**PC O-36:1**

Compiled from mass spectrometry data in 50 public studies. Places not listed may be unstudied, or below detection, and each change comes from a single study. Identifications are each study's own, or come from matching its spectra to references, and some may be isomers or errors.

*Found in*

liver (Mus musculus)  7 studies
blood plasma (Homo sapiens)  5 studies
blood serum (Homo sapiens)  4 studies
brain (Mus musculus)  3 studies
blood serum (Rattus norvegicus)  3 studies
C2C12 cells (Mus musculus)  2 studies
blood serum (Mus musculus)  2 studies
cerebral cortex (Mus musculus)  2 studies
skeletal muscle (Mus musculus)  2 studies
blood plasma (Mus musculus)  2 studies
lung (Mus musculus)  2 studies
blood plasma (Rattus norvegicus)  2 studies
blood serum (Bos taurus)  1 study
skeletal muscle (Danio rerio)  1 study
whole body (Haemonchus contortus)  1 study
HEK293 cells (Homo sapiens)  1 study
urine (Homo sapiens)  1 study
liver (Homo sapiens)  1 study
K562 cells (Homo sapiens)  1 study
melanoma xenograft tumor (Homo sapiens with Mus musculus)  1 study
22Rv1 cells (Homo sapiens)  1 study
induced pluripotent stem cells (Homo sapiens)  1 study
pluripotent stem cells (Homo sapiens)  1 study
definitive endoderm (Homo sapiens)  1 study
anterior foregut endoderm (Homo sapiens)  1 study
lung progenitor cells (Homo sapiens)  1 study
hepatocytes (Homo sapiens)  1 study
HCT116 cells (Homo sapiens)  1 study
brain organoids (Homo sapiens)  1 study
HepG2 cells (Homo sapiens)  1 study
prostate cell lines (Homo sapiens)  1 study
A375 cells (Homo sapiens)  1 study
feces (Homo sapiens)  1 study
MIA PaCa-2 cells (Homo sapiens)  1 study
frontal cortex (Homo sapiens)  1 study
brain (Mesocricetus auratus)  1 study
small intestine (Mus musculus)  1 study
testis (Mus musculus)  1 study
epididymal adipose tissue (Mus musculus)  1 study
entorhinal cortex (Mus musculus)  1 study
primary visual cortex (Mus musculus)  1 study
cortical neurons (Mus musculus)  1 study
lung (Mus musculus with Mycobacterium tuberculosis)  1 study
spinal cord (Mus musculus)  1 study
mPDAC1 cells (Mus musculus)  1 study
pancreatic cancer cells (Mus musculus)  1 study
feces (Mus musculus)  1 study
blood serum (Oncorhynchus mykiss)  1 study
hippocampus (Rattus norvegicus)  1 study
gastrocnemius muscle (Rattus norvegicus)  1 study
heart (Rattus norvegicus)  1 study
kidney (Rattus norvegicus)  1 study
lung (Rattus norvegicus)  1 study
liver (Rattus norvegicus)  1 study
brown adipose tissue (Rattus norvegicus)  1 study

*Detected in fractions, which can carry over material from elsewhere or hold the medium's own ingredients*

endometrial mesenchymal stem cells, culture medium (Homo sapiens)  1 study
frontal cortex, extracellular vesicles (Homo sapiens)  1 study
skeletal muscle, mitochondria (Mus musculus)  1 study

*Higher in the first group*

LCT-MCT ketogenic diet vs control diet, in plasma of mice bearing WM47 human melanoma xenografts: 1.6× (n=7)
lipid-depleted vs lipid-replete serum, in RPMI, in KrasG12D; Trp53-null mouse pancreatic ductal adenocarcinoma cells (mPDAC1) cultured in RPMI-1640: 4.1× (n=3)

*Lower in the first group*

cirrhosis vs normal liver histology, in blood plasma from adult patients undergoing surgery: 1.5× (n=20)
outer layer of 3D spheroid vs 2D monolayer, in human HCT 116 colon carcinoma cells: 2.1× (n=4)
macrophage Hif1a knockout vs wild type, maternal high-fat diet and control diet for offspring, in liver of adult male C57BL/6 mice: 2.2× (n=5)
Cre-positive (Myrf loss) vs Cre-negative, 24 weeks after tamoxifen, in spinal cord of Plp1-iCKO-Myrf mice: 1.5× (n=3)